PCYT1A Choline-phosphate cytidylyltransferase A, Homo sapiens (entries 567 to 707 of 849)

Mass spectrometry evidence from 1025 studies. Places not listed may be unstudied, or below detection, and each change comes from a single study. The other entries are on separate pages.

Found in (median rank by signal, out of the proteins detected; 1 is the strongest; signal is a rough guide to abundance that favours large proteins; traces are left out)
HMC3 cells: #3300 of 8100 (2 studies, 2400 to 4100)
neural stem cells: #3400 of 8400 (2 studies, 3200 to 3600)
craniopharyngioma: #2700 of 5300 (1 study)
induced neurons: #3200 of 7600 (3 studies, 2400 to 3900)
RERF-LC-KJ cells: #2100 of 3300 (1 study)
thymus: #2100 of 3100 (1 study)
kidney cortex: #2900 of 6200 (1 study)
urinary bladder: #2500 of 4600 (1 study)
LNCaP AI cells: #3100 of 6700 (1 study)
EGI-1 cells: #2900 of 5800 (1 study)
2102Ep cells: #2100 of 3200 (1 study)
Flp-In 293 cells: #3300 of 7700 (1 study)
myoblasts: #2200 of 3400 (1 study)
OCI-AML3 cells: #2700 of 5200 (2 studies, 2300 to 3200)
skeletal muscle: #2500 of 4200 (5 studies, 1400 to 3200)
iPSC-derived midbrain progenitor cells: #3100 of 6700 (1 study)
Kasumi-1 cells: #2600 of 4500 (3 studies, 1600 to 2600)
RS4;11 cells: #2900 of 5800 (1 study)
myoblasts (Homo sapiens with Zika virus): #2200 of 3300 (1 study)
KCNR cells: #3600 of 8700 (1 study)
T-REx-293 cells: #3300 of 7100 (2 studies, 2900 to 3700)
prostate cancer organoids: #3300 of 7100 (1 study)
LS1034 cells: #3500 of 7900 (1 study)
temporal cortex: #2800 of 4800 (2 studies, 2700 to 2900)
A375 cells: #3200 of 6200 (10 studies, middle half 2600 to 3400)
SKOV3-IP1 cells: #3200 of 6300 (1 study)
EOL-1 cells: #3100 of 5900 (1 study)
nasal epithelium ALI culture (Homo sapiens with Severe acute respiratory syndrome coronavirus 2): #2700 of 4300 (1 study)
PLB-985 cells: #3100 of 5900 (1 study)
iPSC-derived neurons: #3700 of 8100 (3 studies, 2900 to 4000)
nasal epithelium ALI culture: #2700 of 4300 (1 study)
RD cells: #3700 of 7700 (2 studies, 3100 to 4200)
neural progenitor cells: #3600 of 7300 (3 studies, 2400 to 4500)
cortical organoids: #2700 of 4100 (2 studies, 2100 to 3300)
MOLM-13 cells: #3700 of 7600 (2 studies, 3200 to 4200)
SH-SY5Y cells: #3700 of 7500 (11 studies, middle half 2500 to 4500)
ChiPS4 cells: #2700 of 3900 (1 study)
mammary xenograft tumor (Homo sapiens with Mus musculus): #3900 of 8300 (1 study)
brain: #3100 of 5100 (3 studies, 2800 to 3100)
CA1 region of hippocampus: #3200 of 5300 (1 study)
hippocampus: #3100 of 5000 (2 studies, 3000 to 3100)
Huh7 xenograft tumor (Homo sapiens with Mus musculus): #2900 of 4400 (1 study)
HEK293 Flp-In cells: #4000 of 8400 (1 study)
brain organoids (Homo sapiens with Oropouche virus): #3200 of 5200 (1 study)
SK-N-BE(2) cells (Homo sapiens with Human alphaherpesvirus 3): #3300 of 5600 (1 study)
N/TERT-1 keratinocytes: #3700 of 6900 (1 study)
cultured adipocytes: #3500 of 6000 (1 study)
HPAC cells: #3600 of 6100 (1 study)
Burkitt lymphoma tumor: #3200 of 4900 (1 study)
NT2-D1 cells: #3300 of 4800 (1 study)
iPSC-derived midbrain dopaminergic neurons: #3900 of 6800 (2 studies, 3200 to 4600)
Panc 10.05 cells: #3500 of 5500 (1 study)
germinal vesicle oocytes: #3700 of 6000 (1 study)
giant cell tumor of bone cells: #4000 of 7000 (1 study)
white matter: #3500 of 5200 (2 studies, 2300 to 4700)
testis: #3800 of 5700 (1 study)
prefrontal cortex: #4700 of 8500 (1 study)
D283 Med cells: #5000 of 9600 (1 study)
iPSC-derived neuronal cells: #4500 of 7600 (1 study)
PEO1 cells: #4100 of 6300 (1 study)
embryonic stem cells: #4700 of 8100 (4 studies, 2700 to 6500)
U2OS cells: #4900 of 8800 (2 studies, 4600 to 5200)
MDA-MB-468 cells: #5000 of 8200 (2 studies, 3800 to 6100)
QBI-293 cells: #4700 of 7000 (1 study)
iPSC-derived dopaminergic neurons: #5700 of 8800 (1 study)

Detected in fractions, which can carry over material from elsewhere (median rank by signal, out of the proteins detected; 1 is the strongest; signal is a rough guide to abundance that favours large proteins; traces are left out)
THP-1 macrophages, lipid droplets: #100 of 1600 (1 study)
SUM159PT cells, lipid droplets: #150 of 620 (1 study)
IMR-90 cells, soluble fraction: #690 of 7100 (1 study)
K562 cells, lysosomes: #590 of 3700 (1 study)
cerebral cortex, sarkosyl-insoluble fraction: #480 of 1800 (1 study)
Huh7 cells, cytoplasm: #1100 of 5700 (1 study)
foreskin fibroblasts, cytoplasm: #1100 of 5900 (1 study)
fibroblasts, cytosol: #1200 of 6100 (1 study)
fibroblasts, cytosol (Homo sapiens with Murine respirovirus): #1300 of 5900 (1 study)
engineered vascular tissue, soluble extract: #1500 of 8100 (1 study)
HEK293F cells, nucleus: #1200 of 5100 (1 study)
HEK293F cells, cytoplasm: #1500 of 5700 (1 study)
K562 cells, NP-40-soluble fraction: #1500 of 5400 (1 study)
naive pluripotent stem cells, chromatin: #1600 of 5600 (1 study)
cerebral cortex, microvessels: #1700 of 6100 (1 study)

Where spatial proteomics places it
cytosol: SGBS adipocytes, THP-1 cells, iPSC-CMs, CFBE41o- cells, A549 cells
nucleus: SGBS preadipocytes, THP-1 cells

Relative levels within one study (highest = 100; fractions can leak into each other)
PC-3 cells 100, ABC-1 cells 22, RERF-LC-KJ cells 17
T47D cells 100, HCC1143 cells 57, HCC1419 cells 57, HCC38 cells 54, down to BT-20 cells 39
MDA-MB-453 cells 100, HCC1937 cells 95, SUM185PE cells 56, HCC2157 cells 53, down to MDA-MB-468 cells 29
HT-29 cells 100, induced pluripotent stem cells 55, RKO cells 48
OCI-AML2 cells 100, HEL92.1.7 cells 89, SET-2 cells 88, MM1 cells 75, down to PLB-985 cells 27
RPMI-7951 cells 100, SK-MEL-3 cells 100, SH-4 cells 78, G-361 cells 70, down to A375 cells 40
TALL-104 cells 100, TMD5 cells 83, NALM-16 cells 77, COG-LL-356h cells 76, down to MOLT-3 cells 41
SU.86.86 cells 100, COR-L24 cells 64, KYSE-270 cells 64, TT cells 30
foreskin fibroblasts 100, 2102Ep cells 56, embryonic stem cells 34
iPSC-derived endothelial cells 100, HUVEC 77, induced pluripotent stem cells 9
CAL-33 cells 100, SK-N-AS cells 34, HEK293T cells 21, Jurkat cells 18
RPE1 cells 100, HCT116 cells 55, HEK293T cells 44, U2OS cells 10
SNU-387 cells 100, PLC/PRF/5 cells 62, HepG2 cells 61, HuH-1 cells 51, down to SNU-182 cells 20
MCF7 cells 100, A431 cells 84, NCI-H1975 cells 65, LPS141 cells 64, down to Jurkat cells 25
PANC-1 cells 100, SW1990 cells 31, MIA PaCa-2 cells 30, AsPC-1 cells 24, down to Panc 10.05 cells 15
GAMG cells 100, MCF7 cells 83, LNCaP cells 67, RKO cells 65, down to U2OS cells 4
SNU-387 cells 100, PLC/PRF/5 cells 63, HepG2 cells 61, HuH-1 cells 52, down to SNU-182 cells 21
NCI-H1975 cells culture medium 100, NCI-H1437 cells culture medium 55, NCI-H23 cells culture medium 39
KURAMOCHI cells 100, A2780 cells 96, CaOV3 cells 92, NIH:OVCAR-3 cells 82, down to IGROV1 cells 42
fractions of MDA-MB-231 cells: large extracellular vesicles 100, small extracellular vesicles 34, blebbisomes 25, motile vesicles 19

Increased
PeS-9 (4 µM, 48 h) vs DMSO vehicle — human 22Rv1 prostate cancer cells — 1.7-fold (n=3)
gemcitabine (20 nM, 24 h) vs untreated — human A375 melanoma cells — 2.1-fold (n=3)
vemurafenib (24 h) vs untreated — human A375 melanoma cells — 2.3-fold (n=3)
BRAF-inhibitor-resistant A375R vs parental A375, both DMSO-treated — BRAF-inhibitor-resistant human A375R melanoma cells selected with PLX4032 vs human A375 melanoma cells — 1.7-fold (n=4)
actinomycin D + nutlin-3a vs untreated — human A549 lung carcinoma cells (lysate) — 1.6-fold (n=3)
leukocyte adhesion deficiency vs healthy — purified blood neutrophil granulocytes from humans — 1.6-fold (n=3)
SARS-CoV-2 infection (24 h) vs mock — human Calu-3 cells — 1.5-fold (n=3)
covalent PIN1 inhibitor CL41 vs DMSO — cultured human cells — 1.6-fold (n=2)
DAP5 shRNA knockdown vs non-targeting shRNA — human H9 embryonic stem cells grown on Matrigel after passage on mouse feeder fibroblasts — 2-fold (n=4)
DRESS vs healthy skin — pan-cytokeratin-positive keratinocytes laser-microdissected from FFPE skin biopsies of people — 1.5-fold (n=5)
toxic epidermal necrolysis vs healthy skin — pan-cytokeratin-positive keratinocytes laser-microdissected from FFPE skin biopsies of people — 2.1-fold (n=5)
Barrett's esophagus vs normal esophagus — esophageal biopsies from humans — 3.5-fold (n=5)
YRDC knockdown vs control knockdown, both in high threonine medium — human GSC456 glioblastoma stem cells — 1.3-fold (n=4)
AAV5 triple transfection (72 h) vs mock transfection — human FreeStyle 293-F (HEK293) suspension cells — 1.5-fold (n=3)
sodium butyrate (0.5 mM, 5 days) vs undifferentiated — human HL-60 clone 15 cells — 1.6-fold (n=4)
sodium butyrate plus IL-5 (5 days) vs undifferentiated — human HL-60 clone 15 cells — 1.5-fold (n=4)
25 µM mitragynine (24 h) vs DMSO vehicle — human HT-29 colorectal adenocarcinoma cells — 1.5-fold (n=5)
replicative senescent vs proliferative, both ATP-supplemented — NP-40-insoluble fraction of human IMR90 lung fibroblasts — 1.5-fold (n=4)
induced hepatocytes vs iPSCs, both control — induced hepatocytes differentiated from human iPSCs in culture vs human induced pluripotent stem cells — 1.8-fold (n=5)
iPSC-derived endothelial cells (day 21) vs undifferentiated iPSCs — human iPSC-derived endothelial cells vs human induced pluripotent stem cells — 11-fold (n=3)
day 17 of differentiation vs day 0 — human induced pluripotent stem cells differentiated into keratinocytes in culture — 2.3-fold (n=5)
day 4 of differentiation vs day 0 iPSCs — human Ff-I01 iPSCs differentiated into hepatocyte-like cells in 2D culture — 1.8-fold (n=2)
basal-out suspension culture vs Matrigel culture, both in differentiation medium for 6 days — human jejunal enteroids derived from adult stem cells — 2.2-fold (n=4)
apical-out suspension culture vs Matrigel culture, both in differentiation medium for 6 days — human jejunal enteroids derived from adult stem cells — 3.3-fold (n=4)
erdafitinib-resistant vs parental — human JMSU1 bladder cancer cells — 1.7-fold (n=3)
MYLIP knockdown vs non-targeting control — lysosomes isolated by Lyso-IP from human K562 CRISPRi cells (total lysosomal extract) — 1.6-fold (n=3)
hepatocellular carcinoma tumor vs adjacent non-tumor tissue — liver tissue from patients with hepatocellular carcinoma — 1.6-fold (n=124)
hepatocellular carcinoma tumor vs adjacent non-tumorous liver — immune cell-depleted cell pellets (tumor, hepatocyte and stromal cells) from liver tissue of patients with hepatocellular carcinoma — 1.5-fold (n=29)
MALAT1 knockdown vs negative control — human LM3 hepatocellular carcinoma cells — 1.6-fold (n=3)
squamous cell carcinoma vs adenocarcinoma — early-stage non-small cell lung cancer tumours — 1.4-fold (n=32)
squamous cell carcinoma vs adenocarcinoma — primary non-small cell lung tumours from patients — 1.8-fold (n=24)
FGF2 (24 h) vs control — human MCF-7 breast cancer cells — 1.7-fold (n=3)
long-term estrogen-deprived (LTED) vs parental, both serum-starved and unstimulated — human MCF7 breast cancer cells — 1.7-fold (n=3)
tamoxifen-resistant (TAMR) vs parental, both serum-starved and unstimulated — human MCF7 breast cancer cells — 2-fold (n=3)
tamoxifen-resistant (TAMR) cells with 4-hydroxytamoxifen vs parental cells in normal medium — human MCF7 breast cancer cells — 1.5-fold (n=3)
long-term estrogen deprivation vs parental regular medium — human MCF7 breast cancer cells — 1.6-fold (n=3)
MDA-MB-231 triple-negative breast cancer cells vs non-tumorigenic MCF-10A cells — human MDA-MB-231 breast cancer cells vs human MCF-10A breast epithelial cells — 2.7-fold (n=9)
doxycycline-induced CDS2 knockout vs DMSO vehicle — human OMM2.5 uveal melanoma cells expressing Cas9 with a doxycycline-inducible CDS2 sgRNA — 1.4-fold (n=3)
5 uM brequinar (7 days) vs DMSO — human PaTu-8902 pancreatic cancer cells — 2.1-fold (n=3)